## DG 39:6

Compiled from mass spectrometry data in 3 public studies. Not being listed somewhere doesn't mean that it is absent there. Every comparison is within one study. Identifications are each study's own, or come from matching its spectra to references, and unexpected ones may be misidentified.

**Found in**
Huh7 cells (Homo sapiens) | 1 study
Huh-7 Lok cells (Homo sapiens) | 1 study
liver (Mus musculus) | 1 study
feces (Mus musculus) | 1 study

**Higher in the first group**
high-cellulose purified diet with 1.9% inulin vs low-fiber purified diet, both with anti-PD-1 [feces of female C57BL/6J mice bearing subcutaneous tumors]: 2.2x (n=6)
high-cellulose purified diet with 8% inulin vs low-fiber purified diet, both with anti-PD-1 [feces of female C57BL/6J mice bearing subcutaneous tumors]: 6.7x (n=6)